PDIA6 – Protein disulfide-isomerase A6, Homo sapiens (entries 1 to 287 of 1439)

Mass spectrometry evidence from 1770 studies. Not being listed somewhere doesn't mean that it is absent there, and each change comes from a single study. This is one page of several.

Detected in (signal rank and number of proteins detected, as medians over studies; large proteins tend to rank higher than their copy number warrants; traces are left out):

* TT cells; no. 21 of 8100 (1 study)
* LP-1 cells; no. 24 of 8100 (1 study)
* HepAD38 cells; no. 20 of 4400 (1 study)
* iPSC-derived endothelial cells; no. 33 of 6700 (1 study)
* SaOS-2 cells; no. 30 of 5400 (2 studies, 12 to 48)
* SU.86.86 cells; no. 37 of 7900 (1 study)
* induced hepatocytes; no. 35 of 5900 (1 study)
* 1321N1 cells; no. 49 of 11000 (1 study)
* 1411H cells; no. 23 of 2100 (1 study)
* OPM-2 cells; no. 49 of 8100 (1 study)
* differentiated neural progenitor cells; no. 46 of 5900 (1 study)
* Calu-3 cells; no. 54 of 7400 (2 studies, 34 to 74)
* SW1463 cells; no. 59 of 8600 (1 study)
* pancreas; no. 38 of 3600 (6 studies, 35 to 820)
* jejunal enteroids; no. 53 of 6700 (1 study)
* cholangiocytes; no. 56 of 7500 (1 study)
* gingival epithelial cells; no. 22 of 1100 (1 study)
* ME-1 cells; no. 51 of 5800 (1 study)
* SW1990 cells; no. 57 of 7000 (1 study)
* hTERT-BJ-5ta fibroblasts; no. 33 of 2300 (1 study)
* 451Lu cells; no. 45 of 4000 (1 study)
* HepG2 cells; no. 55 of 5800 (21 studies, middle half 33 to 74)
* lentoid bodies; no. 69 of 8700 (1 study)
* endothelial colony forming cells; no. 68 of 8300 (1 study)
* C3A cells; no. 44 of 3400 (1 study)
* OMM2.3 cells; no. 43 of 3300 (1 study)
* intestinal organoid monolayers (Homo sapiens with microbial community); no. 60 of 6300 (1 study)
* 2-cell embryo; no. 60 of 6100 (1 study)
* KYSE-270 cells; no. 73 of 8300 (1 study)
* MM.1S cells; no. 64 of 5600 (8 studies, middle half 53 to 130)
* SeAx cells; no. 51 of 3500 (1 study)
* bone marrow mesenchymal stem cells; no. 55 of 4000 (3 studies, 53 to 180)
* aortic smooth muscle cells; no. 64 of 5300 (1 study)
* EA.hy926 cells; no. 78 of 7900 (2 studies, 58 to 99)
* hESC-derived organoids; no. 75 of 7200 (1 study)
* germinal vesicle oocytes; no. 69 of 6000 (1 study)
* lymphoma cell lines; no. 85 of 9100 (1 study)
* placenta barrier model; no. 75 of 7000 (1 study)
* HBLAK cells; no. 44 of 2400 (1 study)
* MM6 cells; no. 69 of 5900 (1 study)
* neural stem cells; no. 84 of 8400 (2 studies, 43 to 120)
* iPSC-derived midbrain progenitor cells; no. 75 of 6700 (1 study)
* SK-MEL-28 cells; no. 78 of 7000 (2 studies, 77 to 80)
* decidua; no. 41 of 1900 (1 study)
* NUGC-4 cells; no. 46 of 2300 (1 study)
* pancreatic cancer cells; no. 76 of 6300 (3 studies, 45 to 160)
* hepatic progenitor cells; no. 56 of 3400 (1 study)
* teratoma; no. 57 of 3400 (1 study)
* WM239A cells; no. 83 of 7200 (1 study)
* HFF-1 cells (Homo sapiens with Human betaherpesvirus 5); no. 70 of 5100 (1 study)
* QH cells; no. 59 of 3500 (1 study)
* NCI-H23 cells; no. 74 of 5400 (2 studies, 55 to 93)
* tumor-associated macrophages; no. 69 of 4700 (2 studies, 48 to 90)
* HCC827 cells; no. 68 of 4500 (2 studies, 63 to 73)
* SNU-387 cells; no. 81 of 6300 (2 studies, 69 to 93)
* OV231 cells; no. 87 of 7200 (1 study)
* PLB-985 cells; no. 80 of 5900 (1 study)
* PEO1 cells; no. 83 of 6300 (1 study)
* THP-1 cells (Homo sapiens with Mycobacterium marinum); no. 58 of 3100 (1 study)
* RMG-1 cells; no. 53 of 2500 (1 study)
* pericytes (Homo sapiens with Human immunodeficiency virus 1 with Severe acute respiratory syndrome coronavirus 2); no. 85 of 6500 (1 study)
* BeWo b30 cells; no. 67 of 4000 (1 study)
* hepatic stellate cells; no. 88 of 6400 (1 study)
* COR-L24 cells; no. 100 of 8500 (1 study)
* NCI-H292 cells; no. 50 of 2000 (1 study)
* dermal lymphatic endothelial cells; no. 76 of 4600 (1 study)
* pericytes (Homo sapiens with Severe acute respiratory syndrome coronavirus 2); no. 90 of 6500 (1 study)
* brain microvascular endothelial cells; no. 78 of 4900 (5 studies, 60 to 99)
* ACH-3P cells; no. 57 of 2600 (1 study)
* NCI-H2030 cells; no. 84 of 5600 (2 studies, 64 to 100)
* U251 cells; no. 83 of 5400 (3 studies, 80 to 100)
* CD4+ CAR-T cells; no. 82 of 5100 (1 study)
* intestinal epithelial cell monolayers; no. 85 of 5500 (1 study)
* DU145 cells; no. 90 of 6200 (2 studies, 63 to 120)
* Mono-Mac-6 cells; no. 89 of 6000 (1 study)
* blood outgrowth endothelial cells; no. 110 of 8300 (1 study)
* hepatocyte-like cells; no. 67 of 3300 (1 study)
* HUVEC; no. 92 of 6000 (7 studies, 26 to 210)
* HMC3 cells; no. 110 of 8100 (2 studies, 94 to 120)
* pancreatic duct-like organoids; no. 86 of 5200 (2 studies, 70 to 100)
* MD55A3 cells; no. 100 of 7700 (1 study)
* ERα-CALUX cells; no. 83 of 4700 (1 study)
* LS180 cells; no. 130 of 11000 (1 study)
* gastric cancer cell lines; no. 100 of 7500 (1 study)
* HEK293A cells; no. 81 of 4400 (1 study)
* neuroblastoma cells; no. 49 of 1600 (3 studies, 31 to 520)
* AMO-1 cells; no. 78 of 3900 (2 studies, 46 to 110)
* Flp-In T-REx 293 cells; no. 110 of 8300 (1 study)
* blastocyst; no. 95 of 5800 (1 study)
* luminal progenitor cells; no. 96 of 5800 (1 study)
* iPSC-derived cardiomyocyte differentiation culture; no. 83 of 4400 (1 study)
* enteroids; no. 100 of 6300 (1 study)
* THP-1 cells; no. 85 of 4400 (20 studies, middle half 54 to 180)
* QBI-293 cells; no. 110 of 7000 (1 study)
* bone marrow stromal stem cells; no. 78 of 3700 (1 study)
* myoblasts (Homo sapiens with Zika virus); no. 74 of 3300 (1 study)
* cardiac endothelial cells; no. 120 of 8400 (1 study)
* SK-N-SH cells; no. 75 of 3300 (1 study)
* SCC-25 cells; no. 75 of 3300 (1 study)
* mature monocyte-derived dendritic cells; no. 81 of 3800 (1 study)
* AML blasts; no. 100 of 5800 (2 studies, 86 to 120)
* N/TERT-1 keratinocytes; no. 110 of 6900 (1 study)
* iPSC-derived astrocytes; no. 110 of 6800 (4 studies, 25 to 170)
* iPSC-derived cardiac cells; no. 110 of 6800 (1 study)
* Calu-3 cells (Homo sapiens with Severe acute respiratory syndrome coronavirus 2); no. 120 of 7400 (4 studies, 35 to 530)
* Kasumi-1 cells; no. 91 of 4500 (3 studies, 72 to 98)
* gingival fibroblasts (Homo sapiens with Human alphaherpesvirus 1); no. 98 of 5200 (1 study)
* kidney organoids; no. 84 of 3800 (2 studies, 79 to 90)
* liver endothelial cells; no. 130 of 8400 (1 study)
* NT2 cells; no. 110 of 6100 (2 studies, 47 to 170)
* induced pluripotent stem cells; no. 120 of 7000 (20 studies, middle half 64 to 180)
* lung adenocarcinoma cells; no. 110 of 5600 (3 studies, 23 to 260)
* SK-HEP-1 cells; no. 86 of 3600 (1 study)
* exocrine pancreas; no. 110 of 5800 (2 studies, 54 to 160)
* brainstem organoids; no. 79 of 3000 (1 study)
* dermal fibroblasts; no. 110 of 5300 (10 studies, middle half 93 to 140)
* glioma stem cells; no. 120 of 7000 (3 studies, 70 to 290)
* fibroblasts; no. 110 of 5700 (6 studies, 92 to 1100)
* OCI-AML2 cells; no. 110 of 5200 (2 studies, 56 to 160)
* LPS141 cells; no. 120 of 6600 (1 study)
* tumor pericytes; no. 110 of 5600 (1 study)
* iPSC-derived skeletal muscle cells; no. 51 of 1200 (1 study)
* MDA-MB-415 cells; no. 95 of 4000 (1 study)
* kidney endothelial cells; no. 140 of 8500 (1 study)
* Tig120 fibroblasts; no. 88 of 3500 (1 study)
* patient-derived tumoroids; no. 120 of 6600 (1 study)
* liver sinusoidal endothelial cells; no. 120 of 6800 (1 study)
* MKN45 cells; no. 74 of 2400 (1 study)
* bladder cancer cell lines; no. 100 of 4900 (1 study)
* NB4 cells; no. 110 of 4900 (2 studies, 85 to 130)
* RS4;11 cells; no. 120 of 5800 (1 study)
* RCC4 cells; no. 120 of 6300 (1 study)
* Huh7 cells (Homo sapiens with Poliovirus); no. 64 of 1800 (1 study)
* RH36 cells; no. 99 of 4300 (1 study)
* CuFi-5 cells; no. 92 of 3700 (1 study)
* mature monocyte-derived dendritic cells (Homo sapiens with human herpesvirus 2); no. 94 of 3800 (1 study)
* umbilical vein endothelial cells; no. 98 of 4100 (6 studies, 37 to 160)
* monocyte-derived mature dendritic cells (Homo sapiens with Human alphaherpesvirus 2); no. 95 of 3900 (1 study)
* valve interstitial cells; no. 130 of 7600 (1 study)
* CHLA-266 cells; no. 80 of 2700 (1 study)
* trophectoderm stem cells; no. 84 of 3000 (1 study)
* RPMI-8226 cells; no. 110 of 4900 (3 studies, 37 to 160)
* H4 cells; no. 110 of 5100 (1 study)
* embryonic stem cells; no. 130 of 7100 (6 studies, 52 to 830)
* olfactory neuroepithelial cells; no. 84 of 2900 (1 study)
* OMM2.5 cells; no. 90 of 3400 (1 study)
* SK-N-SH cells (Homo sapiens with Japanese encephalitis virus); no. 88 of 3200 (1 study)
* peripheral blood leukemia cells; no. 120 of 5600 (3 studies, 110 to 140)
* dental pulp stem cells; no. 100 of 4400 (1 study)
* Caco-2 cells; no. 100 of 4500 (7 studies, 43 to 300)
* Huh7 cells (Homo sapiens with Dengue virus); no. 67 of 1800 (1 study)
* liver metastasis; no. 130 of 7000 (1 study)
* myoblasts; no. 82 of 2700 (2 studies, 81 to 82)
* OE19 cells; no. 90 of 3200 (1 study)
* mature monocyte-derived dendritic cells (Homo sapiens with human herpesvirus 1); no. 97 of 3800 (1 study)
* pancreatic islets; no. 110 of 4700 (3 studies, 97 to 270)
* U2OS cells; no. 110 of 4800 (20 studies, middle half 70 to 160)
* duodenum; no. 58 of 1300 (2 studies, 56 to 60)
* coronary artery endothelial cells; no. 100 of 3900 (4 studies, 45 to 460)
* H460 cells; no. 110 of 4800 (2 studies, 96 to 120)
* aortic endothelial cells; no. 130 of 6100 (2 studies, 100 to 150)
* SU-DIPGXIII cells; no. 82 of 2600 (1 study)
* lung endothelial cells; no. 150 of 8500 (1 study)
* SH-SY5Y cells; no. 140 of 7100 (16 studies, middle half 70 to 230)
* SK-N-SH cells (Homo sapiens with West Nile virus); no. 91 of 3200 (1 study)
* MFM223 and MDA-MB-231 cells; no. 130 of 6900 (1 study)
* DKFZ-BT40 cells; no. 120 of 5600 (1 study)
* PSN1 cells; no. 150 of 8900 (1 study)
* HSC-6 cells; no. 92 of 3200 (1 study)
* HL-60 cells; no. 110 of 4600 (6 studies, 47 to 380)
* skeletal muscle organoids; no. 49 of 920 (1 study)
* monocyte-derived mature dendritic cells; no. 100 of 3900 (1 study)
* metastatic pancreatic ductal adenocarcinoma tumor; no. 140 of 7000 (1 study)
* SET-2 cells; no. 130 of 5900 (1 study)
* Caki-1 cells; no. 77 of 2200 (3 studies, 58 to 280)
* cultured cancer cells; no. 150 of 8300 (1 study)
* jejunal mucosa; no. 130 of 6400 (1 study)
* cerebral organoids; no. 120 of 5400 (9 studies, middle half 100 to 240)
* OE33 cells; no. 110 of 4600 (2 studies, 100 to 120)
* prostate cancer organoids; no. 140 of 7100 (1 study)
* stem cell-derived islets; no. 110 of 4700 (1 study)
* UPMM3 cells; no. 95 of 3200 (1 study)
* granulosa cells; no. 110 of 4000 (4 studies, 40 to 130)
* CD8+ CAR-T cells; no. 130 of 6400 (1 study)
* OVCAR-3 cells; no. 140 of 7300 (3 studies, 84 to 220)
* JJN-3 cells; no. 160 of 8400 (1 study)
* myotubes; no. 86 of 2500 (3 studies, 47 to 180)
* N/TERT keratinocytes; no. 120 of 4700 (1 study)
* H4 neuroglioma cells; no. 100 of 3500 (1 study)
* monocyte-derived macrophages; no. 110 of 3900 (10 studies, middle half 64 to 140)
* SCC61 cells; no. 100 of 3300 (1 study)
* colorectal adenoma; no. 130 of 5200 (2 studies, 68 to 180)
* occipital artery; no. 110 of 4200 (1 study)
* DAOY cells; no. 130 of 5900 (2 studies, 100 to 170)
* VL-17A cells; no. 140 of 6100 (1 study)
* NT2-D1 cells; no. 120 of 4800 (1 study)
* monocyte-derived mature dendritic cells (Homo sapiens with Human alphaherpesvirus 1); no. 110 of 3900 (1 study)
* chorionic villi; no. 60 of 1100 (2 studies, 56 to 63)
* pancreatic β-like cell spheroids; no. 86 of 2400 (1 study)
* BT12 cells; no. 86 of 2400 (1 study)
* exocrine pancreas parenchyma; no. 88 of 2500 (1 study)
* A2780 cells; no. 140 of 6100 (4 studies, 93 to 180)
* endometrium; no. 110 of 4000 (1 study)
* trophectoderm-like cells; no. 170 of 8600 (1 study)
* RC-K8 cells; no. 160 of 7800 (1 study)
* placenta; no. 72 of 1600 (3 studies, 33 to 75)
* SK-N-BE(2)-C cells; no. 120 of 4700 (1 study)
* pluripotent stem cells; no. 140 of 5600 (1 study)
* tumor; no. 140 of 6200 (1 study)
* CD34+ bone marrow cells; no. 120 of 4100 (1 study)
* cytotrophoblast progenitor cells; no. 98 of 2900 (1 study)
* HSMM-C3 cells; no. 120 of 4100 (1 study)
* low-grade serous ovarian carcinoma cell lines; no. 140 of 5500 (1 study)
* colorectal tumor; no. 120 of 4000 (5 studies, 53 to 190)
* MDA-MB-436 cells; no. 74 of 1600 (1 study)
* leukemic stem/progenitor cells; no. 160 of 7800 (1 study)
* BJ-5ta cells; no. 150 of 6400 (1 study)
* lung microvascular endothelial cells; no. 130 of 4600 (1 study)
* alveolar type 2 epithelial cells; no. 95 of 2600 (1 study)
* brain endothelial cells; no. 170 of 8500 (1 study)
* ML-2 cells; no. 140 of 5800 (1 study)
* pancreatic neuroendocrine neoplasm; no. 160 of 7000 (1 study)
* H292 cells; no. 77 of 1700 (1 study)
* pancreatic tumor epithelium; no. 110 of 3200 (1 study)
* Huh7 cells; no. 150 of 6500 (14 studies, middle half 120 to 200)
* iPSC-derived myoblasts; no. 140 of 5700 (1 study)
* skin-derived mast cells; no. 120 of 4100 (1 study)
* skin fibroblasts; no. 120 of 3900 (10 studies, middle half 95 to 140)
* lung tumor; no. 130 of 4700 (5 studies, 51 to 200)
* HFF-1 cells (Homo sapiens with Monkeypox virus); no. 100 of 3000 (1 study)
* RD cells; no. 170 of 7700 (2 studies, 150 to 190)
* HFF-1 cells; no. 130 of 4700 (4 studies, 87 to 210)
* neuroepithelial stem cells; no. 110 of 3200 (1 study)
* stem cell-derived cerebral organoids; no. 140 of 5600 (1 study)
* pancreatic cancer cell lines; no. 110 of 3500 (1 study)
* MNT-1 cells; no. 150 of 5800 (2 studies, 41 to 250)
* MelJuSo cells; no. 140 of 5000 (2 studies, 110 to 170)
* cardiac fibroblasts; no. 110 of 3200 (2 studies, 100 to 110)
* SKM-1 cells; no. 150 of 6000 (1 study)
* adrenal medulla; no. 96 of 2400 (1 study)
* iPSC-derived podocytes; no. 110 of 3400 (1 study)
* CaOV3 cells; no. 140 of 5000 (1 study)
* temporal artery; no. 130 of 4200 (1 study)
* KG-1 cells; no. 150 of 6000 (1 study)
* AGS cells; no. 140 of 5300 (3 studies, 100 to 160)
* ventricular zone; no. 100 of 2600 (1 study)
* U-937 cells; no. 140 of 4900 (7 studies, 84 to 390)
* iPSC-derived neurons; no. 160 of 6800 (6 studies, 37 to 270)
* KG-1a cells; no. 160 of 6000 (1 study)
* CFPAC-1 cells; no. 94 of 2200 (2 studies, 88 to 100)
* HEK293T cells (Homo sapiens with Severe acute respiratory syndrome coronavirus 2); no. 150 of 5200 (1 study)
* epidermal keratinocytes; no. 110 of 2900 (3 studies, 100 to 1400)
* low-density neutrophils; no. 120 of 3200 (1 study)
* MCF7 cells; no. 130 of 4100 (38 studies, middle half 90 to 200)
* SCC13 cells; no. 140 of 4400 (1 study)
* peripheral blood mononuclear cells; no. 160 of 5900 (5 studies, 75 to 290)
* meibomian gland carcinoma cells; no. 130 of 3800 (1 study)
* endometrial organoids; no. 67 of 1100 (1 study)
* iPS cells; no. 120 of 3400 (5 studies, 54 to 220)
* Ishikawa cells; no. 150 of 5400 (2 studies, 92 to 210)
* 92-1 cells; no. 110 of 2900 (1 study)
* 2102Ep cells; no. 120 of 3200 (1 study)
* HT-29 cells; no. 180 of 7100 (6 studies, 150 to 460)
* thyroid gland; no. 130 of 4000 (3 studies, 120 to 160)
* coronary artery smooth muscle cells; no. 130 of 3600 (2 studies, 110 to 140)
* peripheral blood AML blasts; no. 160 of 5500 (1 study)
* HGEK-16 gingival keratinocytes (Homo sapiens with Aggregatibacter actinomycetemcomitans); no. 120 of 3300 (1 study)
* ovarian tumor; no. 180 of 7300 (3 studies, 140 to 200)
* vertebra; no. 160 of 5700 (1 study)
* iPSC-derived cardiomyocytes; no. 140 of 4600 (8 studies, middle half 62 to 200)
* LN-229 cells; no. 94 of 2000 (2 studies, 93 to 96)
* PC-3 cells; no. 160 of 5800 (10 studies, middle half 140 to 170)
* testicular peritubular cells; no. 110 of 2600 (2 studies, 66 to 150)
* distal colon; no. 85 of 1600 (1 study)
* PL-21 cells; no. 160 of 5700 (1 study)
* HGEK-16 gingival keratinocytes (Homo sapiens with Aggregatibacter aphrophilus); no. 120 of 3300 (1 study)
* DKFZ-BT66 cells; no. 160 of 5700 (1 study)
* Huh-7 Lunet cells; no. 110 of 2700 (1 study)
* A549 cells (Homo sapiens with Influenza A virus); no. 180 of 7100 (4 studies, 170 to 240)
* mesenchymal stem cells; no. 150 of 4800 (4 studies, 52 to 240)
* SK-N-SH cells (Homo sapiens with Severe acute respiratory syndrome coronavirus 2); no. 150 of 4600 (1 study)
* H1299 cells; no. 190 of 7300 (3 studies, 180 to 340)
* kidney tubular epithelial cells; no. 210 of 9200 (1 study)
* bone marrow mesenchymal stromal cells; no. 150 of 4800 (2 studies, 69 to 240)
* 22Rv1 cells; no. 160 of 5100 (9 studies, middle half 120 to 280)
* AC16 cells; no. 180 of 6500 (2 studies, 150 to 200)
* bone marrow stromal cells; no. 120 of 2800 (2 studies, 72 to 160)